# Protein content of wild-type mouse skeletal muscle (rows 1–341 of 8549)

Skeletal muscle from a wild-type mouse was lysed, digested with trypsin and measured by label-free data-independent acquisition mass spectrometry. It served as the control in a study of mice lacking the isoaspartate repair enzyme PCMT1.

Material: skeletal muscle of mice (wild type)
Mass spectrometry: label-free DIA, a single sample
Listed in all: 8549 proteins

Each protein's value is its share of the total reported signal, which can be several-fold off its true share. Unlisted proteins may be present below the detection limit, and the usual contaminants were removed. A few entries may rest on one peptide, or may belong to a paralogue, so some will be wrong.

Symbol	Protein name	Abundance (%)
Gapdh	Glyceraldehyde-3-phosphate dehydrogenase	2.9
Eno3	Beta-enolase	2.8
Hba	Hemoglobin subunit alpha	2.5
Ckm	Creatine kinase M-type	2.4
Alb	Albumin	2.3
Hbb-b1	Hemoglobin subunit beta-1	2.2
Ldha	L-lactate dehydrogenase A chain	1.6
Tpi1	Triosephosphate isomerase	1.5
Atp2a1	Sarcoplasmic/endoplasmic reticulum calcium ATPase 1	1.4
Atp5f1a	ATP synthase F(1) complex subunit alpha, mitochondrial	1.3
Atp5f1b	ATP synthase F(1) complex catalytic subunit beta, mitochondrial	1.2
Pgk1	Phosphoglycerate kinase 1	1.2
Atp2a3	Sarcoplasmic/endoplasmic reticulum calcium ATPase 3	1.1
Pvalb	Parvalbumin alpha	1.1
Casq1	Calsequestrin-1	0.99
Mdh2	Malate dehydrogenase, mitochondrial	0.98
Slc25a4	ADP/ATP translocase 1	0.93
Eno1	Alpha-enolase	0.87
Pygm	Glycogen phosphorylase, muscle form	0.83
H2ac4/H2ac6/H2ac7/…	Histone H2A type 1-B	0.71
H2bc7/H2bc3/H2bc12/…	Histone H2B type 1-F/J/L	0.67
Slc25a5	ADP/ATP translocase 2	0.66
Myl3	Myosin light chain 3	0.63
Aldoa	Fructose-bisphosphate aldolase A	0.57
Pkm	Pyruvate kinase PKM	0.52
Eef1a2	Elongation factor 1-alpha 2	0.46
Pgm1	Phosphoglucomutase-1	0.45
H1-3	Histone H1.3	0.44
Cs	Citrate synthase, mitochondrial	0.43
Idh3a	Isocitrate dehydrogenase [NAD] subunit alpha, mitochondrial	0.41
Tnni2	Troponin I, fast skeletal muscle	0.4
H1-4	Histone H1.4	0.38
Gpd1	Glycerol-3-phosphate dehydrogenase [NAD(+)], cytoplasmic	0.38
Pgam2	Phosphoglycerate mutase 2	0.36
Tpm1	Tropomyosin alpha-1 chain	0.35
Ca3	Carbonic anhydrase 3	0.35
Tpm2	Tropomyosin beta chain	0.35
Atp5pd	ATP synthase peripheral stalk subunit d, mitochondrial	0.32
Ak1	Adenylate kinase isoenzyme 1	0.32
Sucla2	Succinate--CoA ligase [ADP-forming] subunit beta, mitochondrial	0.32
Eef1a1	Elongation factor 1-alpha 1	0.31
Gpi	Glucose-6-phosphate isomerase	0.28
Tpm3	Tropomyosin alpha-3 chain	0.28
Atp5f1c	ATP synthase F(1) complex subunit gamma, mitochondrial	0.27
Fabp4	Fatty acid-binding protein, adipocyte	0.27
Cox5b	Cytochrome c oxidase subunit 5B, mitochondrial	0.26
Atp5mf	ATP synthase F(0) complex subunit f, mitochondrial	0.26
Fabp3	Fatty acid-binding protein, heart	0.25
Ndufa4	Cytochrome c oxidase subunit NDUFA4	0.25
Tf	Serotransferrin	0.24
Tnnc2	Troponin C, skeletal muscle	0.24
Got2	Aspartate aminotransferase, mitochondrial	0.23
Anxa6	Annexin A6	0.23
Tubb4b	Tubulin beta-4B chain	0.23
Aco2	Aconitate hydratase, mitochondrial	0.22
Ldb3	LIM domain-binding protein 3	0.22
Il1r1	Interleukin-1 receptor type 1	0.21
Hspa1l	Heat shock 70 kDa protein 1-like	0.21
Pygl	Glycogen phosphorylase, liver form	0.21
Vdac1	Non-selective voltage-gated ion channel VDAC1	0.21
Ppia	Peptidyl-prolyl cis-trans isomerase A	0.21
Ckmt2	Creatine kinase S-type, mitochondrial	0.2
Myl1	Myosin light chain 1/3, skeletal muscle isoform	0.2
Atp5f1d	ATP synthase F(1) complex subunit delta, mitochondrial	0.2
Cfl1	Cofilin-1	0.2
Cyc1	Cytochrome c1, heme protein, mitochondrial	0.19
Hsp90ab1	Heat shock protein HSP 90-beta	0.19
Eef2	Elongation factor 2	0.19
Ndrg2	Protein NDRG2	0.18
Vim	Vimentin	0.18
Uqcrc1	Cytochrome b-c1 complex subunit 1, mitochondrial	0.17
H4c1	Histone H4	0.17
Acadl	Long-chain specific acyl-CoA dehydrogenase, mitochondrial	0.17
Ugp2	UTP--glucose-1-phosphate uridylyltransferase	0.17
Uqcrfs1	Cytochrome b-c1 complex subunit Rieske, mitochondrial	0.17
Med12l	Mediator of RNA polymerase II transcription subunit 12-like protein	0.17
Rpl7	Large ribosomal subunit protein uL30	0.17
Cox5a	Cytochrome c oxidase subunit 5A, mitochondrial	0.16
Pdha1	Pyruvate dehydrogenase E1 component subunit alpha, somatic form, mitochondrial	0.16
Park7	Parkinson disease protein 7 homolog	0.16
Uqcr10	Cytochrome b-c1 complex subunit 9	0.16
Tpt1	Translationally-controlled tumor protein	0.16
Hadha	Trifunctional enzyme subunit alpha, mitochondrial	0.16
Hspa8	Heat shock cognate 71 kDa protein	0.16
Sod1	Superoxide dismutase [Cu-Zn]	0.16
Rps11	Small ribosomal subunit protein uS17	0.15
Foxred1	FAD-dependent oxidoreductase domain-containing protein 1	0.15
Cfl2	Cofilin-2	0.15
Rpl4	Large ribosomal subunit protein uL4	0.15
H1-5	Histone H1.5	0.15
Mtco2	Cytochrome c oxidase subunit 2	0.15
Adss1	Adenylosuccinate synthetase isozyme 1	0.15
Eef1d	Elongation factor 1-delta	0.15
Rtn2	Reticulon-2	0.15
Pfkm	ATP-dependent 6-phosphofructokinase, muscle type	0.14
Atp5mk	ATP synthase F(0) complex subunit k, mitochondrial	0.14
Tuba4a	Tubulin alpha-4A chain	0.14
Sh3d21	SH3 domain-containing protein 21	0.14
Pebp1	Phosphatidylethanolamine-binding protein 1	0.14
Eef1g	Elongation factor 1-gamma	0.14
Ndufs4	NADH dehydrogenase [ubiquinone] iron-sulfur protein 4, mitochondrial	0.14
Vapb	Vesicle-associated membrane protein-associated protein B	0.14
Hspd1	60 kDa heat shock protein, mitochondrial	0.14
Atp5po	ATP synthase peripheral stalk subunit OSCP, mitochondrial	0.14
Cox4i1	Cytochrome c oxidase subunit 4 isoform 1, mitochondrial	0.13
Pdhb	Pyruvate dehydrogenase E1 component subunit beta, mitochondrial	0.13
Hpx	Hemopexin	0.13
Cycs	Cytochrome c, somatic	0.13
Mif	Macrophage migration inhibitory factor	0.13
Etfa	Electron transfer flavoprotein subunit alpha, mitochondrial	0.13
Tuba1b	Tubulin alpha-1B chain	0.13
Apoa1	Apolipoprotein A-I	0.12
Suclg1	Succinate--CoA ligase [ADP/GDP-forming] subunit alpha, mitochondrial	0.12
Ogdh	2-oxoglutarate dehydrogenase complex component E1	0.12
Eif5a	Eukaryotic translation initiation factor 5A-1	0.12
Vcp	Transitional endoplasmic reticulum ATPase	0.12
Apobec2	C->U-editing enzyme APOBEC-2	0.12
Atp5pb	ATP synthase peripheral stalk subunit b, mitochondrial	0.12
Des	Desmin	0.12
Rps8	Small ribosomal subunit protein eS8	0.12
Hint1	Adenosine 5'-monophosphoramidase HINT1	0.11
Rpl7a	Large ribosomal subunit protein eL8	0.11
Anxa5	Annexin A5	0.11
Myh1	Myosin-1	0.11
Cox7a1	Cytochrome c oxidase subunit 7A1, mitochondrial	0.11
Rplp0	Large ribosomal subunit protein uL10	0.11
Dld	Dihydrolipoyl dehydrogenase, mitochondrial	0.11
Rplp1	Large ribosomal subunit protein P1	0.11
Lum	Lumican	0.11
Sar1b	Small COPII coat GTPase SAR1B	0.11
Prdx5	Peroxiredoxin-5, mitochondrial	0.11
Pdlim3	PDZ and LIM domain protein 3	0.1
Akr1b1	Aldo-keto reductase family 1 member B1	0.1
Slc25a12	Electrogenic aspartate/glutamate antiporter SLC25A12, mitochondrial	0.1
Rpl23a	Large ribosomal subunit protein uL23	0.1
Sdhb	Succinate dehydrogenase [ubiquinone] iron-sulfur subunit, mitochondrial	0.1
Lars1	Leucine--tRNA ligase, cytoplasmic	0.1
Prdx2	Peroxiredoxin-2	0.1
Slc25a13	Electrogenic aspartate/glutamate antiporter SLC25A13, mitochondrial	0.1
Tlr13	Toll-like receptor 13	0.1
Fh	Fumarate hydratase, mitochondrial	0.099
Slc25a11	Mitochondrial 2-oxoglutarate/malate carrier protein	0.098
Uqcrb	Cytochrome b-c1 complex subunit 7	0.097
Bin1	Myc box-dependent-interacting protein 1	0.097
Rps13	Small ribosomal subunit protein uS15	0.097
Rps12	Small ribosomal subunit protein eS12	0.095
Prdx1	Peroxiredoxin-1	0.094
Hspe1	10 kDa heat shock protein, mitochondrial	0.094
Flnb	Filamin-B	0.094
Ndufs3	NADH dehydrogenase [ubiquinone] iron-sulfur protein 3, mitochondrial	0.093
Prdx3	Thioredoxin-dependent peroxide reductase, mitochondrial	0.092
Ndufa10	NADH dehydrogenase [ubiquinone] 1 alpha subcomplex subunit 10, mitochondrial	0.092
Rps9	Small ribosomal subunit protein uS4	0.091
Idh1	Isocitrate dehydrogenase [NADP] cytoplasmic	0.091
Rps2	Small ribosomal subunit protein uS5	0.091
Ppp3r1	Calcineurin subunit B type 1	0.089
Myo15a	Unconventional myosin-XV	0.089
Cavin1	Caveolae-associated protein 1	0.088
Cox6b1	Cytochrome c oxidase subunit 6B1	0.088
Emc6	ER membrane protein complex subunit 6	0.088
Rdx	Radixin	0.088
Rps19	Small ribosomal subunit protein eS19	0.087
Got1	Aspartate aminotransferase, cytoplasmic	0.086
Uqcrq	Cytochrome b-c1 complex subunit 8	0.085
Rps3	Small ribosomal subunit protein uS3	0.085
Atp5me	ATP synthase F(0) complex subunit e, mitochondrial	0.085
Cryab	Alpha-crystallin B chain	0.084
Hspa9	Stress-70 protein, mitochondrial	0.084
Calr	Calreticulin	0.084
Ndufab1	Acyl carrier protein, mitochondrial	0.083
Rpsa	Small ribosomal subunit protein uS2	0.083
Ywhae	14-3-3 protein epsilon	0.083
Gys1	Glycogen [starch] synthase, muscle	0.083
Rps28	Small ribosomal subunit protein eS28	0.082
Rplp2	Large ribosomal subunit protein P2	0.082
Rpl26	Large ribosomal subunit protein uL24	0.082
Ctc1	CST complex subunit CTC1	0.081
Tnnt3	Troponin T, fast skeletal muscle	0.08
Ndufb10	NADH dehydrogenase [ubiquinone] 1 beta subcomplex subunit 10	0.08
Rpl13	Large ribosomal subunit protein eL13	0.079
Acaa2	3-ketoacyl-CoA thiolase, mitochondrial	0.078
Mb	Myoglobin	0.078
Eno2	Gamma-enolase	0.078
Rps4x	Small ribosomal subunit protein eS4	0.077
Adsl	Adenylosuccinate lyase	0.077
Dlst	Dihydrolipoyllysine-residue succinyltransferase component of 2-oxoglutarate dehydrogenase complex, mitochondrial	0.077
Vdac2	Non-selective voltage-gated ion channel VDAC2	0.076
Rpl35	Large ribosomal subunit protein uL29	0.076
Rpl12	Large ribosomal subunit protein uL11	0.076
Eif4a1	Eukaryotic initiation factor 4A-I	0.076
Calm1/Calm2/Calm3	Calmodulin-1	0.076
Ampd1	AMP deaminase 1	0.074
Arl6ip5	PRA1 family protein 3	0.074
Rpl27a	Large ribosomal subunit protein uL15	0.074
Gpd2	Glycerol-3-phosphate dehydrogenase, mitochondrial	0.074
Rack1	Small ribosomal subunit protein RACK1	0.074
Dcn	Decorin	0.074
Mdh1	Malate dehydrogenase, cytoplasmic	0.074
Nme2	Nucleoside diphosphate kinase B	0.074
Ube2t	Ubiquitin-conjugating enzyme E2 T	0.073
Actb	Actin, cytoplasmic 1	0.073
Rps25	Small ribosomal subunit protein eS25	0.073
Gstp1	Glutathione S-transferase P 1	0.073
Uqcrh	Cytochrome b-c1 complex subunit 6, mitochondrial	0.072
Hadhb	Trifunctional enzyme subunit beta, mitochondrial	0.072
Rps16	Small ribosomal subunit protein uS9	0.071
Lgals1	Galectin-1	0.071
Atp1a2	Sodium/potassium-transporting ATPase subunit alpha-2	0.071
Mpc2	Mitochondrial pyruvate carrier 2	0.071
Cd36	Platelet glycoprotein 4	0.07
Slc25a3	Solute carrier family 25 member 3	0.07
P4hb	Protein disulfide-isomerase	0.069
Tnnt1	Troponin T, slow skeletal muscle	0.068
Uqcr11	Cytochrome b-c1 complex subunit 10	0.068
Rpl22	Large ribosomal subunit protein eL22	0.068
Ube2n	Ubiquitin-conjugating enzyme E2 N	0.067
Acsl5	Long-chain-fatty-acid--CoA ligase 5	0.067
Acsl1	Long-chain-fatty-acid--CoA ligase 1	0.067
Serpina1d	Alpha-1-antitrypsin 1-4	0.067
Atp1b2	Sodium/potassium-transporting ATPase subunit beta-2	0.066
Anxa2	Annexin A2	0.066
Pals1	Protein PALS1	0.066
Pfkl	ATP-dependent 6-phosphofructokinase, liver type	0.066
Fau	Ubiquitin-like FUBI-ribosomal protein eS30 fusion protein	0.066
Mybpc2	Myosin-binding protein C, fast-type	0.064
Phb1	Prohibitin 1	0.064
Rps6	Small ribosomal subunit protein eS6	0.064
Dlat	Dihydrolipoyllysine-residue acetyltransferase component of pyruvate dehydrogenase complex, mitochondrial	0.064
Fkbp3	Peptidyl-prolyl cis-trans isomerase FKBP3	0.063
Ndufb7	NADH dehydrogenase [ubiquinone] 1 beta subcomplex subunit 7	0.063
Arhgdia	Rho GDP-dissociation inhibitor 1	0.063
Hnrnpa3	Heterogeneous nuclear ribonucleoprotein A3	0.062
Rab7a	Ras-related protein Rab-7a	0.062
Rac3	Ras-related C3 botulinum toxin substrate 3	0.061
Ywhaz	14-3-3 protein zeta/delta	0.061
Tubb2a	Tubulin beta-2A chain	0.061
C3	Complement C3	0.061
Srl	Sarcalumenin	0.061
Ehd2	EH domain-containing protein 2	0.06
Hadh	Hydroxyacyl-coenzyme A dehydrogenase, mitochondrial	0.06
Kif5b	Kinesin-1 heavy chain	0.059
Decr1	2,4-dienoyl-CoA reductase [(3E)-enoyl-CoA-producing], mitochondrial	0.059
Ndufs6	NADH dehydrogenase [ubiquinone] iron-sulfur protein 6, mitochondrial	0.059
Vcl	Vinculin	0.059
Pfn1	Profilin-1	0.059
Anxa4	Annexin A4	0.058
Pdhx	Pyruvate dehydrogenase protein X component, mitochondrial	0.058
Sdhc	Succinate dehydrogenase cytochrome b560 subunit, mitochondrial	0.058
Nipsnap2	Protein NipSnap homolog 2	0.058
Serpinh1	Serpin H1	0.058
Ndufs1	NADH-ubiquinone oxidoreductase 75 kDa subunit, mitochondrial	0.057
Hhatl	Protein-cysteine N-palmitoyltransferase HHAT-like protein	0.057
Mtatp8	ATP synthase F(0) complex subunit 8	0.057
Cav1	Caveolin-1	0.057
Them4	Acyl-coenzyme A thioesterase THEM4	0.056
Ndufb6	NADH dehydrogenase [ubiquinone] 1 beta subcomplex subunit 6	0.056
Ndufa11	NADH dehydrogenase [ubiquinone] 1 alpha subcomplex subunit 11	0.056
Rps3a	Small ribosomal subunit protein eS1	0.056
Ube2l3	Ubiquitin-conjugating enzyme E2 L3	0.056
Sdha	Succinate dehydrogenase [ubiquinone] flavoprotein subunit, mitochondrial	0.056
Tufm	Elongation factor Tu, mitochondrial	0.056
Jsrp1	Junctional sarcoplasmic reticulum protein 1	0.055
Phb2	Prohibitin-2	0.055
Ttr	Transthyretin	0.055
Myot	Myotilin	0.055
Acads	Short-chain specific acyl-CoA dehydrogenase, mitochondrial	0.055
Rpl17	Large ribosomal subunit protein uL22	0.054
Rps18	Small ribosomal subunit protein uS13	0.053
Pygb	Glycogen phosphorylase, brain form	0.053
Ndufa2	NADH dehydrogenase [ubiquinone] 1 alpha subcomplex subunit 2	0.053
Fundc2	FUN14 domain-containing protein 2	0.053
Colgalt1	Procollagen galactosyltransferase 1	0.053
Ndufs2	NADH dehydrogenase [ubiquinone] iron-sulfur protein 2, mitochondrial	0.053
Rps27a	Ubiquitin-ribosomal protein eS31 fusion protein	0.053
Ndufv1	NADH dehydrogenase [ubiquinone] flavoprotein 1, mitochondrial	0.053
Cox6c	Cytochrome c oxidase subunit 6C	0.053
Rpl14	Large ribosomal subunit protein eL14	0.053
Idh3g	Isocitrate dehydrogenase [NAD] subunit gamma 1, mitochondrial	0.053
Hemk2	Methyltransferase HEMK2	0.053
Rpl31	Large ribosomal subunit protein eL31	0.052
Rps20	Small ribosomal subunit protein uS10	0.052
Klhl40	Kelch-like protein 40	0.052
Cox7a2	Cytochrome c oxidase subunit 7A2, mitochondrial	0.051
Klhl41	Kelch-like protein 41	0.051
Ndufb4	NADH dehydrogenase [ubiquinone] 1 beta subcomplex subunit 4	0.051
Myl2	Myosin regulatory light chain 2, ventricular/cardiac muscle isoform	0.05
Fkbp1a	Peptidyl-prolyl cis-trans isomerase FKBP1A	0.05
Rpl38	Large ribosomal subunit protein eL38	0.05
Gatd3	Glutamine amidotransferase-like class 1 domain-containing protein 3, mitochondrial	0.05
Ncl	Nucleolin	0.05
Taldo1	Transaldolase	0.049
Rttn	Rotatin	0.049
Lmna	Prelamin-A/C	0.048
Ndufc2	NADH dehydrogenase [ubiquinone] 1 subunit C2	0.048
Afg2a	ATPase family gene 2 protein homolog A	0.048
Ndufa5	NADH dehydrogenase [ubiquinone] 1 alpha subcomplex subunit 5	0.048
Myh4	Myosin-4	0.048
Coq9	Ubiquinone biosynthesis protein COQ9, mitochondrial	0.048
Atp5f1e	ATP synthase F(1) complex subunit epsilon, mitochondrial	0.048
Rpl13a	Large ribosomal subunit protein uL13	0.048
Cyb5r3	NADH-cytochrome b5 reductase 3	0.048
Camk2a	Calcium/calmodulin-dependent protein kinase type II subunit alpha	0.047
Svil	Supervillin	0.047
Hk2	Hexokinase-2	0.047
Psma1	Proteasome subunit alpha type-1	0.047
Rars1	Arginine--tRNA ligase, cytoplasmic	0.047
Tnnt2	Troponin T, cardiac muscle	0.047
Hspa5	Endoplasmic reticulum chaperone BiP	0.047
Cct6a	T-complex protein 1 subunit zeta	0.046
Afg3l2	Mitochondrial inner membrane m-AAA protease component AFG3L2	0.046
Hnrnpab	Heterogeneous nuclear ribonucleoprotein A/B	0.046
Strn3	Striatin-3	0.046
Adh5	Alcohol dehydrogenase class-3	0.046
Rab10	Ras-related protein Rab-10	0.046
Stip1	Stress-induced-phosphoprotein 1	0.046
Tmpo	Lamina-associated polypeptide 2, isoforms beta/delta/epsilon/gamma	0.046
Oat	Ornithine aminotransferase, mitochondrial	0.046
Trim72	Tripartite motif-containing protein 72	0.045
Tuba3a	Tubulin alpha-3 chain	0.045
Frmpd1	FERM and PDZ domain-containing protein 1	0.045
Acyp2	Acylphosphatase-2	0.045
Crat	Carnitine O-acetyltransferase	0.045
Gamt	Guanidinoacetate N-methyltransferase	0.045
Mrps15	Small ribosomal subunit protein uS15m	0.045
Rps14	Small ribosomal subunit protein uS11	0.044
Bsg	Basigin	0.044
Tubb5	Tubulin beta-5 chain	0.044
Arf1	ADP-ribosylation factor 1	0.044
Atp5pf	ATP synthase peripheral stalk subunit F6, mitochondrial	0.044
Ahsg	Alpha-2-HS-glycoprotein	0.044
Hnrnpa2b1	Heterogeneous nuclear ribonucleoproteins A2/B1	0.044
Uba1	Ubiquitin-like modifier-activating enzyme 1	0.044
Ppib	Peptidyl-prolyl cis-trans isomerase B	0.043
Ndufs8	NADH dehydrogenase [ubiquinone] iron-sulfur protein 8, mitochondrial	0.043
Rpl24	Large ribosomal subunit protein eL24	0.043
Dpysl2	Dihydropyrimidinase-related protein 2	0.043
Rpl10a	Large ribosomal subunit protein uL1	0.043
Mpz	Myelin protein P0	0.043
Rps7	Small ribosomal subunit protein eS7	0.042
H1-0	Histone H1.0	0.042
Tuba8	Tubulin alpha-8 chain	0.042

Glycolytic enzymes (GAPDH, beta-enolase, triosephosphate isomerase), creatine kinase M, the fast-twitch calcium pump SERCA1, parvalbumin and calsequestrin-1 point to predominantly fast-twitch fibres. Hemoglobin and albumin reflect blood in the tissue, and adipocyte fatty acid-binding protein may come from capillary endothelium or intermuscular fat.